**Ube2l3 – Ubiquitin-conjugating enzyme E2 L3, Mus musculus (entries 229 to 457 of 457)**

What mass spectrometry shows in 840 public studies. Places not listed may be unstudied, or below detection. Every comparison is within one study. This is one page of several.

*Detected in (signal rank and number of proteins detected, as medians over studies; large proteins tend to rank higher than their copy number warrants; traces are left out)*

* preCFU-E bone marrow progenitors [rank 920 of 4400 (1 study)]
* glomerulus [rank 910 of 4200 (5 studies, 710 to 2100)]
* hepatoma cells [rank 1300 of 8600 (1 study)]
* morula [rank 700 of 2400 (4 studies, 530 to 1600)]
* brain [rank 980 of 4700 (44 studies, middle half 600 to 1300)]
* muscle stem cells [rank 1100 of 5900 (2 studies, 210 to 2000)]
* kidney [rank 1000 of 5200 (22 studies, middle half 850 to 1300)]
* anterior presomitic mesoderm [rank 1300 of 7500 (1 study)]
* colon epithelial cells [rank 1000 of 4700 (5 studies, 610 to 2600)]
* spinal cord macrophages [rank 1300 of 8400 (1 study)]
* primary neurons [rank 1400 of 9200 (1 study)]
* blastocyst [rank 950 of 4200 (5 studies, 490 to 1700)]
* preMegE bone marrow progenitors [rank 970 of 4200 (1 study)]
* Y1 cells [rank 870 of 3400 (1 study)]
* tenocytes [rank 1200 of 6200 (1 study)]
* natural killer cells [rank 1000 of 4600 (1 study)]
* diaphragm [rank 1200 of 6100 (1 study)]
* kidney cortex [rank 630 of 1700 (1 study)]
* circle of Willis [rank 980 of 4000 (1 study)]
* hippocampal slice culture [rank 650 of 1800 (1 study)]
* blood plasma [rank 590 of 1400 (3 studies, 560 to 920)]
* ventral tegmental area [rank 890 of 3200 (1 study)]
* forebrain [rank 1100 of 4700 (2 studies, 730 to 1400)]
* urine [rank 700 of 2000 (1 study)]
* mixed forebrain culture [rank 910 of 3300 (1 study)]
* tendon [rank 860 of 3000 (2 studies, 840 to 880)]
* tear fluid [rank 580 of 1300 (2 studies, 450 to 700)]
* spermatogonia [rank 1200 of 5900 (2 studies, 530 to 1900)]
* neocortex [rank 1200 of 5100 (1 study)]
* metaphase II oocytes [rank 660 of 1600 (1 study)]
* B cells [rank 1300 of 6000 (3 studies, 490 to 2200)]
* sperm [rank 1100 of 4200 (3 studies, 920 to 2100)]
* kidney (Mus musculus with Mouse kidney parvovirus) [rank 760 of 2100 (1 study)]
* gastric epithelial cells [rank 1100 of 4400 (1 study)]
* mini-oocytes [rank 1300 of 6000 (1 study)]
* bone marrow-derived dendritic cells (Mus musculus with Murine coronavirus) [rank 850 of 2600 (1 study)]
* 4-cell embryo [rank 760 of 2000 (3 studies, 730 to 1700)]
* motor cortex [rank 770 of 2100 (1 study)]
* 8-cell embryo [rank 750 of 1900 (4 studies, 600 to 1600)]
* cortex [rank 870 of 2500 (5 studies, 420 to 1100)]
* muscle satellite cells [rank 900 of 2700 (1 study)]
* 2-cell embryo [rank 750 of 1800 (2 studies, 710 to 790)]
* Hoxb8-FL cells [rank 900 of 2600 (1 study)]
* mIMCD-3 cells [rank 1300 of 5100 (2 studies, 620 to 1900)]
* bone marrow-derived dendritic cells [rank 960 of 2900 (2 studies, 820 to 1100)]
* T cells [rank 1300 of 5100 (4 studies, 420 to 2400)]
* cardiomyocytes [rank 1100 of 3900 (2 studies)]
* full-grown oocytes [rank 1000 of 3200 (2 studies, 630 to 1400)]
* bronchoalveolar lavage fluid [rank 800 of 1900 (2 studies, 620 to 980)]
* small mesenteric artery [rank 610 of 1100 (1 study)]
* saliva [rank 970 of 2700 (1 study)]
* B16 cells [rank 1400 of 5600 (1 study)]
* trachea [rank 670 of 1300 (1 study)]
* ventral mesencephalon [rank 720 of 1500 (1 study)]
* glomerular endothelial cells [rank 1200 of 4000 (1 study)]
* colonic mucus [rank 750 of 1500 (1 study)]
* cochlea [rank 690 of 1300 (1 study)]
* kidney medullary cells [rank 1200 of 4200 (1 study)]
* colon crypt stem cells [rank 770 of 1600 (1 study)]
* MII oocytes [rank 1400 of 5200 (3 studies, 670 to 1900)]
* 1-cell embryo [rank 860 of 2000 (2 studies, 740 to 990)]
* intestinal epithelial cells [rank 1700 of 7300 (1 study)]
* late 2-cell embryo [rank 1400 of 5200 (2 studies, 1100 to 1700)]
* germinal vesicle oocytes [rank 1200 of 3800 (2 studies, 790 to 1600)]
* alveolar type 2 cells [rank 1200 of 3700 (1 study)]
* thalamus [rank 1400 of 5200 (2 studies, 770 to 2100)]
* RIL-175 cells [rank 880 of 1900 (1 study)]
* embryo [rank 1500 of 5400 (2 studies, 660 to 2300)]
* lung tumor [rank 1500 of 5000 (2 studies, 1100 to 1800)]
* suprachiasmatic nucleus [rank 810 of 1500 (1 study)]
* mesangial cells [rank 1200 of 3500 (1 study)]
* tail tendon [rank 1000 of 2300 (1 study)]
* induced regulatory T cells [rank 1300 of 3800 (1 study)]
* reticulocytes [rank 950 of 2000 (1 study)]
* small intestine epithelium [rank 1400 of 4200 (2 studies, 960 to 1800)]
* forebrain excitatory neurons [rank 1500 of 4700 (1 study)]
* hepatocytes [rank 1600 of 5300 (4 studies, 160 to 2700)]
* medial prefrontal cortex [rank 1100 of 2400 (1 study)]
* lymph node fibroblastic reticular cells [rank 1200 of 2800 (1 study)]
* cerebrospinal fluid [rank 1100 of 2500 (2 studies, 960 to 1300)]
* colon enterocytes [rank 870 of 1500 (1 study)]
* colon absorptive progenitor cells [rank 920 of 1600 (1 study)]
* aortic arch [rank 1000 of 1900 (2 studies, 750 to 1300)]
* caudate putamen [rank 930 of 1500 (1 study)]
* LLC cells [rank 1800 of 5500 (1 study)]
* late 1-cell embryo [rank 1800 of 5200 (2 studies, 1300 to 2200)]
* adipose tissue [rank 2100 of 6500 (1 study)]
* medial forebrain bundle [rank 1000 of 1500 (1 study)]
* EpH4 cells [rank 1200 of 1800 (1 study)]
* MH22a cells [rank 2200 of 6300 (1 study)]
* olfactory bulb [rank 2000 of 4800 (2 studies, 850 to 3100)]
* lung tumor-derived cells [rank 1300 of 2000 (1 study)]
* liver endothelial cells [rank 2000 of 4100 (1 study)]
* kidney abscess (Mus musculus with Staphylococcus aureus) [rank 1400 of 2100 (1 study)]
* cortical astrocytes [rank 2000 of 3900 (2 studies, 270 to 3700)]
* Th17 cells [rank 2200 of 4600 (2 studies, 440 to 3900)]
* Purkinje cells [rank 1700 of 2600 (1 study)]
* lymph node T cells [rank 2800 of 7000 (1 study)]
* ML-1 cells [rank 2800 of 7000 (1 study)]
* colon epithelium (Mus musculus with Citrobacter rodentium) [rank 2700 of 6300 (1 study)]
* intestinal crypts [rank 2300 of 4100 (1 study)]
* N9 microglia [rank 3300 of 6300 (1 study)]
* NSC-34 cells [rank 3600 of 6300 (1 study)]

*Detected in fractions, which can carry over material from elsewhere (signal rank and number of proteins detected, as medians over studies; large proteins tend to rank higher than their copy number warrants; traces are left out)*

* pancreatic cancer cells, culture medium [rank 170 of 2800 (1 study)]
* MIN6 cells, culture medium [rank 110 of 1100 (1 study)]
* hippocampus, cytosol [rank 300 of 7800 (1 study)]
* cortical neuron neurites, neurites [rank 230 of 4500 (1 study)]
* gonadal white adipocytes, culture medium [rank 280 of 6900 (1 study)]
* Neuro-2a cells, soluble fraction [rank 120 of 1300 (1 study)]
* cerebral cortex, cytosol [rank 330 of 8200 (1 study)]
* lung, nuclear extract [rank 330 of 7400 (1 study)]
* brain microvessels, microvascular fragments [rank 370 of 9100 (1 study)]
* C2C12 cells, cytoplasm [rank 330 of 6900 (1 study)]
* dental epithelium, nucleus [rank 180 of 2000 (1 study)]
* bone marrow, cytoplasm [rank 360 of 7300 (1 study)]
* cortical cultures, culture medium (Mus musculus with Human alphaherpesvirus 1) [rank 240 of 2600 (1 study)]
* MC38 cells, culture medium [rank 210 of 1800 (1 study)]
* kidney, nuclear extract [rank 440 of 7200 (1 study)]
* bone marrow neutrophils, neutrophil extracellular traps [rank 390 of 4600 (1 study)]
* bone marrow neutrophils, neutrophil extracellular traps (Mus musculus with SFTS virus) [rank 380 of 4200 (1 study)]
* mesothelial cells, cytosol [rank 390 of 4200 (1 study)]
* cortical cultures, culture medium [rank 300 of 2500 (1 study)]
* Melan-a cells, culture medium [rank 190 of 850 (1 study)]
* blood plasma, extracellular vesicles [rank 260 of 1500 (1 study)]
* 9091 pancreatic cancer cells, culture medium [rank 350 of 2700 (1 study)]
* cortical neuron soma, soma [rank 520 of 5800 (1 study)]
* fibroblasts, culture medium [rank 300 of 1900 (2 studies, 210 to 390)]
* frontal cortex, synaptosomes [rank 380 of 3000 (1 study)]
* Tm1 cells, culture medium [rank 210 of 940 (1 study)]
* brain endothelial cells, culture medium [rank 320 of 2000 (1 study)]
* MH-S cells, extracellular vesicles [rank 480 of 4300 (1 study)]
* skeletal muscle, soluble fraction [rank 410 of 3100 (1 study)]
* brain, peptide fraction (molecular weight cut-off filtrate) [rank 190 of 680 (1 study)]
* astrocytes, culture medium [rank 440 of 3400 (1 study)]
* embryonic fibroblasts, cytoplasm [rank 350 of 2000 (1 study)]
* brain, membranes [rank 260 of 1100 (1 study)]
* iKras PDAC cells, OOPS organic phase [rank 420 of 2800 (1 study)]
* cerebral cortex, synaptosomes [rank 720 of 8100 (1 study)]
* Renca cells, extracellular vesicles [rank 240 of 840 (1 study)]
* embryonic stem cells, cytosol [rank 480 of 3300 (1 study)]
* bone marrow, membranes [rank 780 of 8500 (1 study)]
* bone marrow-derived macrophages, culture medium [rank 300 of 1200 (1 study)]
* hippocampus, soluble fraction [rank 350 of 1500 (1 study)]
* cancer-associated fibroblasts, culture medium [rank 540 of 3400 (1 study)]
* small intestinal epithelial cells, cytosol [rank 670 of 4900 (1 study)]
* 8661 pancreatic cancer cells, culture medium [rank 500 of 2600 (1 study)]
* liver, nuclear extract [rank 800 of 6500 (1 study)]
* hippocampus, synaptosomes [rank 710 of 5000 (3 studies, 400 to 1100)]
* embryonic fibroblasts, culture medium [rank 490 of 2300 (2 studies, 240 to 740)]
* T-cell blasts, T-cell immunological synaptosomes [rank 600 of 3300 (1 study)]
* MC3T3-E1 cells, matrix vesicles [rank 420 of 1600 (1 study)]
* cytotoxic T cells, extracellular vesicles [rank 420 of 1500 (1 study)]
* lung, soluble fraction [rank 470 of 1900 (1 study)]
* embryonic stem cells, nucleus [rank 820 of 5400 (2 studies, 420 to 1200)]
* brain and spinal cord, myelin [rank 730 of 4400 (1 study)]
* primary hepatocytes, culture medium [rank 620 of 2900 (1 study)]
* striatum, synaptosomes [rank 1000 of 7800 (1 study)]
* lung, insoluble fraction [rank 520 of 2000 (1 study)]
* early differentiated embryonic stem cells, chromatin [rank 780 of 4200 (1 study)]
* hepatic stellate cells, cytosol [rank 670 of 3100 (1 study)]
* liver, cytoplasm [rank 990 of 6600 (1 study)]
* brain, extracellular vesicles [rank 760 of 3700 (1 study)]
* iKras PDAC cells, RNA-bound proteins (OOPS interface) [rank 660 of 2600 (1 study)]
* T-cell blasts, exosomes [rank 740 of 3100 (1 study)]
* liver, membranes [rank 780 of 3500 (1 study)]
* inferior colliculus, synaptosome-enriched P2 fraction [rank 930 of 4700 (1 study)]
* induced regulatory T cells, cell surface [rank 670 of 2400 (1 study)]
* epiblast stem cells, chromatin [rank 900 of 4000 (1 study)]
* gastrocnemius muscle, soluble fraction [rank 950 of 4300 (1 study)]
* hippocampus, P2 membrane fraction [rank 820 of 2900 (1 study)]
* brain, mitochondria [rank 850 of 3100 (1 study)]
* embryonic stem cells, chromatin [rank 960 of 3500 (3 studies, 890 to 1600)]
* pancreas, soluble fraction [rank 1000 of 4000 (1 study)]
* liver, post-nuclear supernatant [rank 1000 of 3800 (1 study)]
* dermal microvascular endothelial cells, extracellular vesicles [rank 980 of 3300 (1 study)]
* mesothelial cells, membranes [rank 1300 of 6000 (1 study)]
* stem cells, chromatin [rank 1100 of 4300 (1 study)]
* heart, membranes [rank 1200 of 4900 (1 study)]
* brain endothelial cells, extracellular vesicles [rank 1400 of 4900 (1 study)]

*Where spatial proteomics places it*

* cytosol [E14TG2a cells]
* cytoplasm [liver]

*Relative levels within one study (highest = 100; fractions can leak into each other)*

* thymus 100, spleen 67, lung 24
* skeletal muscle 100, heart 59, bone marrow 45, large intestine 41, down to small intestine 8
* sciatic nerve 100, dorsal spinal cord 62, dorsal root ganglion 32, paw skin 30
* fractions of neural stem cells: cytosol 100, whole 44, nucleus 5

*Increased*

* conditioned medium of lethally irradiated mouse 3T3-J2 fibroblast feeder cells; low-quality vs standard-quality feeder layer, medium at 6 h: 1.7× (n=3)
* secreted proteins in concentrated culture supernatant of mouse 9091 pancreatic cancer cells; trametinib plus nintedanib (3 days) vs untreated: 1.6× (n=3)
* secreted proteins in concentrated culture supernatant of mouse 9091 pancreatic cancer cells; trametinib plus nintedanib (7 days) vs untreated: 1.6× (n=3)
* blastocysts from C57BL/6J female x PWK/PhJ male mice, cultured in vitro from 8-cell embryos vs full-grown oocytes of C57BL/6J female mice; blastocyst vs full-grown oocyte: 2× (n=2)
* decellularized extracellular matrix of colon from mice; DSS colitis day 80 vs healthy: 2.9× (n=5)
* liver of male C57BL/6 mice; NPLC0393 vs no NPLC0393, both with CCl4: 1.4× (n=3)
* mouse lung tumor-derived cells expressing Eml4-Alk variant 1; lorlatinib vs DMSO: 3.2× (n=4)
* mouse macrophages in culture; Neisseria OMVs (50 µg/mL, 24 h) vs PBS: 1.5× (n=3)
* cultured primary mouse mast cells; IL-4 and IL-33 vs untreated: 1.7× (n=4)
* cultured primary mouse mast cells; IgE, IL-4 and IL-33 vs untreated: 1.5× (n=4)
* mouse MH22a hepatoma cells; tirapazamine-resistant subline (kept in 5 µM tirapazamine) vs parental line: 1.4× (n=3)
* mouse NIH-3T3 fibroblasts; valinomycin vs vehicle: 3.6× (n=3)
* phagosomes isolated from RAW264.7 mouse macrophages; IFN-γ activation vs resting: 4.7× (n=3)

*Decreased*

* primary CD4+ T cells from mice transduced with an empty vector; CD3/CD28 activation for 24 h vs non-stimulated, empty vector: 1.6× (n=4)
* primary CD4+ T cells from mice transduced with an empty vector; CD3/CD28 activation for 48 h vs non-stimulated, empty vector: 1.5× (n=4)
* EpCAM+ colonic epithelial cells sorted from distal colon of C57BL/6 mice; wild-type C. rodentium-attached cells (6 dpi) vs uninfected: 2.2× (n=3)
* EpCAM+ colonic epithelial cells sorted from distal colon of C57BL/6 mice; CRM12 C. rodentium-attached cells (6 dpi) vs uninfected: 2.4× (n=3)
* EpCAM+ colonic epithelial cells sorted from distal colon of C57BL/6 mice; C. rodentium-attached vs non-attached cells, wild-type infection at 6 dpi: 1.6× (n=3)
* EpCAM+ colonic epithelial cells sorted from distal colon of C57BL/6 mice; C. rodentium-attached vs non-attached cells, CRM12 infection at 6 dpi: 1.6× (n=3)
* mouse embryonic fibroblasts and early iPSC colonies during reprogramming with Yamanaka factors; CYLD-deficient vs wild-type, day 3 of reprogramming: 2.9× (n=3)
* mouse embryonic fibroblasts and early iPSC colonies during reprogramming with Yamanaka factors; CYLD-deficient vs wild-type, day 4 of reprogramming: 3.9× (n=3)
* conditioned Opti-MEM medium (secretome) of doxycycline-induced Cas9 mouse embryonic fibroblasts; Dmxl1 and Dmxl2 double knockout vs control sgRNA: 1.7× (n=5)
* gastrocnemius muscle of adult male mice; COX10 knockout vs wild type: 1.5× (n=3)
* neocortex lysate of CD-1 mice; P0 vs E17: 2.1× (n=3)
* primary hepatocytes isolated from liver of adult male C57BL/6NTac mice and 2D-cultured vs liver of adult male C57BL/6NTac mice; 24 h 2D culture of primary hepatocytes vs whole liver: 2.4× (n=8)
* sorted male germ cells from mouse testis; zygotene vs leptotene spermatocytes: 1.9× (n=3)
* triceps muscle of mice; exercise training vs sedentary: 1.7× (n=5)

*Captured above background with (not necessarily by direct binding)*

* acyl-biotin exchange pull-downs from immortalized mouse bone marrow-derived macrophages; hydroxylamine-treated vs no-hydroxylamine control, untreated cells: 9.8× (n=3)
* acyl-biotin exchange pull-downs from immortalized mouse bone marrow-derived macrophages; hydroxylamine-treated vs no-hydroxylamine control, LPS-stimulated cells: 11× (n=3)
* anti-PROX1 and control IgG chromatin pull-downs from crosslinked nuclear extracts of liver of adult C57BL/6N mice; PROX1 pull-down vs control IgG: quantified only in PROX1 (n=4)

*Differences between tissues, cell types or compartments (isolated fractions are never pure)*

* extracellular vesicles from mouse 4T1 breast cancer cells; MoVes vs large EVs: 1.5× lower (n=3)
* Mus musculus; brain capillary fraction vs whole brain lysate: 4× lower (n=4)
* Mus musculus; isolated brain endothelial cells vs full brain tissue: 2× lower (n=4)
* Mus musculus; dorsal spinal cord vs dorsal root ganglia: 1.9× higher (n=6)
* Mus musculus nuclear extract; kidney vs liver, ZT4: 2× higher (n=3)
* Mus musculus; liver vs kidney: 1.3× higher (n=4)
* Mus musculus; liver vs brain: 1.4× higher (n=2)
* mouse neural stem cells; nucleus vs whole cell input: 9.7× lower (n=4)
* mouse neural stem cells; nucleus vs cytosol: 22× lower (n=4)
* Mus musculus; pDC vs cDC2: 1.6× higher (n=4)
* Mus musculus; epithelial cell-enriched fraction vs whole jejunum tissue: 1.6× lower (n=9)
* soleus muscle of mice, dissected into parts; tendon vs central muscle: 2.6× lower (n=4)

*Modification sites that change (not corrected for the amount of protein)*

* K20 ubiquitylation (GlyGly on lysine) (P68037): tibialis anterior muscle of adult C57BL/6 mice electroporated with plasmid; MuRF1 overexpression vs empty vector control: 1.6× lower (n=4)
* Y147 phosphotyrosine (P68037): mouse NMuMG mammary epithelial cells stably expressing the indicated construct; Fgfr2 lacking exon 18 vs full-length Fgfr2: 2.8× higher (n=3)